# Proteins in conditioned medium from resting human mesenchymal stromal cells

Human mesenchymal stromal cells were cultured without cytokine priming. The medium they conditioned was collected, and its protein fraction was concentrated on a 3 kDa filter. These cells are studied for antifibrotic effects thought to act through the factors they secrete. This medium is the unprimed reference against which cytokine-primed cells are compared.

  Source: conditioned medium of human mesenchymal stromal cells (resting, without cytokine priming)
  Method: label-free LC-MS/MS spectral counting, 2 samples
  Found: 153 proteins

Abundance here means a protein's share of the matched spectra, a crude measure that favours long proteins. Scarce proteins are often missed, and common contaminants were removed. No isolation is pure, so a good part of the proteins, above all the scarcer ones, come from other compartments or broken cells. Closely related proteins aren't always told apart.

  FN1 [P02751]: 8.4%, known location: secreted and extracellular space
  COL1A1 [P02452]: 7.8%, known location: secreted and extracellular space
  COL1A2 [P08123]: 7%, known location: secreted and extracellular space
  MMP2 [P08253]: 3.4%, known location: secreted and extracellular space
  SPARC [P09486]: 3.3%, known location: secreted and extracellular space
  COL6A1 [P12109]: 2.7%, known location: secreted and extracellular space
  TGFBI [Q15582]: 2.4%, known location: secreted and extracellular space
  POSTN [Q15063]: 2.3%, known location: Golgi and secreted
  THBS1 [P07996]: 2.3%, known location: secreted and cell surface
  COL3A1 [P02461]: 2.3%, known location: secreted and extracellular space
  COMP [P49747]: 2.1%, known location: secreted and extracellular space
  LUM [P51884]: 1.9%, known location: secreted and extracellular space
  PTX3 [P26022]: 1.8%, known location: secreted
  EFEMP1 [Q12805]: 1.7%, known location: secreted and extracellular space
  TIMP1 [P01033]: 1.5%, known location: secreted
  C1R [P00736]: 1.5%, known location: secreted and cell surface
  PSAP [P07602]: 1.4%, known location: lysosome and secreted
  FSTL1 [Q12841]: 1.3%, known location: secreted
  C1S [P09871]: 1.3%, known location: secreted and cell surface
  SERPINE1 [P05121]: 1.2%, known location: secreted
  IGFBP7 [Q16270]: 1.2%, known location: secreted
  THBS2 [P35442]: 1.2%
  FBLN1 [P23142]: 1.2%, known location: secreted and extracellular space
  BGN [P21810]: 1.1%, known location: secreted and extracellular space
  DCN [P07585]: 1.1%, known location: secreted and extracellular space
  LGALS3BP [Q08380]: 1.1%, known location: secreted and extracellular space
  COL5A1 [P20908]: 0.93%, known location: secreted and extracellular space
  GSN [P06396]: 0.91%, known location: cytoplasm and cytoskeleton
  ACTG1 [P63261]: 0.88%, known location: cytoplasm and cytoskeleton
  SERPINE2 [P07093]: 0.87%, known location: secreted and extracellular space
  PCOLCE [Q15113]: 0.86%, known location: secreted
  COL12A1 [Q99715]: 0.8%, known location: secreted and extracellular space
  COL6A2 [P12110]: 0.79%, known location: secreted and extracellular space
  LAMC1 [P11047]: 0.79%, known location: secreted and extracellular space
  TIMP2 [P16035]: 0.66%, known location: secreted
  COL6A3 [P12111]: 0.66%, known location: secreted and extracellular space
  NUCB1 [Q02818]: 0.64%, known location: Golgi and cytoplasm
  COL5A2 [P05997]: 0.6%, known location: secreted and extracellular space
  FBLN2 [P98095]: 0.6%, known location: secreted and extracellular space
  SERPINF1 [P36955]: 0.59%, known location: secreted and melanosome
  ACTN4 [O43707]: 0.58%, known location: nucleus and cytoplasm
  ECM1 [Q16610]: 0.57%, known location: secreted and extracellular space
  FBN1 [P35555]: 0.56%, known location: secreted and extracellular space
  QSOX1 [O00391]: 0.55%, known location: Golgi and secreted
  CTSB [P07858]: 0.55%, known location: lysosome and melanosome
  LAMB1 [P07942]: 0.53%, known location: secreted and extracellular space
  CTSD [P07339]: 0.51%, known location: lysosome and melanosome
  CALU [O43852]: 0.51%, known location: endoplasmic reticulum and Golgi
  LAMA4 [Q16363]: 0.5%, known location: secreted and extracellular space
  IGFBP3 [P17936]: 0.49%, known location: secreted and nucleus
  C3 [P01024]: 0.48%, known location: secreted and cell surface
  ANXA2 [P07355]: 0.46%, known location: secreted and extracellular space
  SERPING1 [P05155]: 0.44%, known location: secreted
  ISLR [O14498]: 0.41%, known location: secreted
  LOXL2 [Q9Y4K0]: 0.41%, known location: secreted and extracellular space
  YWHAZ [P63104]: 0.38%, known location: cytoplasm and melanosome
  CFB [P00751]: 0.37%, known location: secreted and cell surface
  CLSTN1 [O94985]: 0.37%, known location: postsynaptic cell membrane and endoplasmic reticulum
  LDHA [P00338]: 0.35%, known location: cytoplasm
  TPI1 [P60174]: 0.35%, known location: cytoplasm
  LAMB2 [P55268]: 0.34%, found in 1 of 2, known location: secreted and extracellular space
  CCDC80 [Q76M96]: 0.34%, known location: secreted and extracellular space
  NID1 [P14543]: 0.33%, known location: secreted and extracellular space
  HEXB [P07686]: 0.33%, known location: lysosome and cytoplasmic vesicle
  CLU [P10909]: 0.33%, known location: secreted and cytoplasm
  NPC2 [P61916]: 0.33%, known location: secreted and endoplasmic reticulum
  HSPG2 [P98160]: 0.33%, known location: secreted and extracellular space
  PI16 [Q6UXB8]: 0.32%, known location: secreted
  GRN [P28799]: 0.3%, known location: secreted and lysosome
  TPP1 [O14773]: 0.29%, known location: lysosome and melanosome
  FLNA [P21333]: 0.29%, known location: cytoplasm and cell cortex
  LTBP2 [Q14767]: 0.28%, known location: secreted and extracellular space
  ITGBL1 [O95965]: 0.26%, known location: secreted
  HTRA1 [Q92743]: 0.25%, known location: cell membrane and secreted
  DKK3 [Q9UBP4]: 0.25%, known location: secreted
  VASN [Q6EMK4]: 0.24%, known location: membrane and secreted
  IGFBP4 [P22692]: 0.23%, known location: secreted
  RCN1 [Q15293]: 0.22%, known location: endoplasmic reticulum
  CST3 [P01034]: 0.21%, known location: secreted
  MSN [P26038]: 0.21%, known location: cell membrane and cytoplasm
  SERPINH1 [P50454]: 0.21%, known location: endoplasmic reticulum
  NID2 [Q14112]: 0.21%, known location: secreted and extracellular space
  SFRP4 [Q6FHJ7]: 0.2%, known location: secreted
  IGFBP6 [P24592]: 0.2%, known location: secreted
  CTSL [P07711]: 0.2%, known location: lysosome and apical cell membrane
  OLFML3 [Q9NRN5]: 0.2%, known location: secreted
  CD248 [Q9HCU0]: 0.2%, known location: membrane
  PPIB [P23284]: 0.19%, known location: virion and endoplasmic reticulum
  SPOCK1 [Q08629]: 0.18%, known location: secreted and extracellular space
  ENPP2 [Q13822]: 0.17%, known location: secreted
  LOX [P28300]: 0.16%, known location: secreted and extracellular space
  HEXA [P06865]: 0.16%, known location: lysosome
  GNS [P15586]: 0.16%, known location: lysosome
  C4A [P0C0L4]: 0.16%, known location: secreted and synapse
  B2M [P61769]: 0.16%, known location: secreted and cell surface
  P4HB [P07237]: 0.15%, known location: endoplasmic reticulum and melanosome
  PLOD3 [O60568]: 0.15%, known location: rough endoplasmic reticulum and endoplasmic reticulum
  HSPA5 [P11021]: 0.15%, known location: endoplasmic reticulum and melanosome
  IGFBP5 [P24593]: 0.15%, known location: secreted and cytoplasm
  BMP1 [P13497]: 0.15%, found in 1 of 2, known location: Golgi and secreted
  MMP1 [P03956]: 0.15%, found in 1 of 2, known location: secreted and extracellular space
  PLBD2 [Q8NHP8]: 0.14%, known location: lysosome
  CLEC3B [P05452]: 0.14%, known location: secreted
  TPM4 [P67936]: 0.14%, known location: cytoplasm and cytoskeleton
  VIM [P08670]: 0.14%, known location: cytoplasm and cytoskeleton
  VCL [P18206]: 0.12%, known location: cell membrane and cell junction
  CPE [P16870]: 0.12%, known location: cytoplasmic vesicle and secretory vesicle
  MFGE8 [Q08431]: 0.12%, known location: membrane and secreted
  FBLN5 [Q9UBX5]: 0.12%, known location: secreted and extracellular space
  SPON2 [Q9BUD6]: 0.12%, known location: secreted and extracellular space
  CTHRC1 [Q96CG8]: 0.12%, known location: secreted and extracellular space
  PLOD1 [Q02809]: 0.12%, known location: rough endoplasmic reticulum membrane
  SDF4 [Q9BRK5]: 0.12%, known location: Golgi and cytoplasm
  PDIA3 [P30101]: 0.11%, known location: endoplasmic reticulum and melanosome
  TKT [P29401]: 0.11%, found in 1 of 2
  SEMA7A [O75326]: 0.11%, found in 1 of 2, known location: cell membrane
  ALDOA [P04075]: 0.11%, found in 1 of 2, known location: cytoplasm and myofibril
  ACTN1 [P12814]: 0.11%, found in 1 of 2, known location: cytoplasm and cytoskeleton
  PEBP1 [P30086]: 0.11%, found in 1 of 2, known location: cytoplasm
  FMOD [Q06828]: 0.1%, known location: secreted and extracellular space
  MFAP4 [P55083]: 0.1%, known location: secreted and extracellular space
  CFI [P05156]: 0.099%, known location: secreted and extracellular space
  UBA52 [P62987]: 0.097%, known location: cytoplasm and nucleus
  GDI2 [P50395]: 0.097%, known location: cytoplasm and membrane
  ENO1 [P06733]: 0.096%, known location: cytoplasm and cell membrane
  CTSZ [Q9UBR2]: 0.096%, known location: lysosome
  NGFR [P08138]: 0.094%, found in 1 of 2, known location: cell membrane and cytoplasm
  YWHAE [P62258]: 0.094%, found in 1 of 2, known location: nucleus and cytoplasm
  GAS6 [Q14393]: 0.081%, found in 1 of 2, known location: secreted
  NAGLU [P54802]: 0.081%, found in 1 of 2, known location: lysosome
  JUP [P14923]: 0.081%, found in 1 of 2, known location: cell junction and adherens junction
  COL15A1 [P39059]: 0.08%, known location: secreted and extracellular space
  COL11A1 [P12107]: 0.08%, known location: secreted and extracellular space
  CD44 [P16070]: 0.08%, known location: cell membrane and cell projection
  PRDX1 [Q06830]: 0.078%, known location: cytoplasm and melanosome
  CPQ [Q9Y646]: 0.077%, known location: endoplasmic reticulum and Golgi
  LDHB [P07195]: 0.077%, known location: cytoplasm and mitochondrion
  ANXA1 [P04083]: 0.077%, known location: nucleus and cytoplasm
  PFN1 [P07737]: 0.075%, found in 1 of 2, known location: cytoplasm and cytoskeleton
  COL4A2 [P08572]: 0.075%, found in 1 of 2, known location: secreted and extracellular space
  LGALS1 [P09382]: 0.075%, found in 1 of 2, known location: secreted and extracellular space
  AEBP1 [Q8IUX7]: 0.061%, found in 1 of 2, known location: secreted and cytoplasm
  CSF1 [P09603]: 0.059%, known location: cell membrane and secreted
  ANXA5 [P08758]: 0.059%
  ANPEP [P15144]: 0.059%, known location: cell membrane
  PROCR [Q9UNN8]: 0.059%, known location: membrane
  PLS3 [P13797]: 0.058%, known location: cytoplasm
  HSP90AA1 [P07900]: 0.058%, known location: nucleus and cytoplasm
  NME1 [P15531]: 0.058%, known location: cytoplasm and nucleus
  LMNA [P02545]: 0.057%, found in 1 of 2, known location: nucleus and nucleoplasm
  HAPLN1 [P10915]: 0.057%, found in 1 of 2, known location: secreted and extracellular space
  TALDO1 [P37837]: 0.057%, found in 1 of 2, known location: nucleus and cytoplasm
  PCSK9 [Q8NBP7]: 0.057%, found in 1 of 2, known location: cytoplasm and secreted

Fibronectin and type I collagen lead the list, followed by a broad set of matrix proteins: collagens III, V, VI and XII, SPARC, periostin, thrombospondins, small leucine-rich proteoglycans, fibulins and laminins. Matrix-remodelling proteins are also prominent, including the gelatinase MMP2, its inhibitors TIMP1 and TIMP2, and plasminogen activator inhibitor 1. The complement components C1r, C1s and C3 show that these stromal cells secrete some innate immune proteins as well. Values are each protein's share of the total spectral counts, not absolute amounts.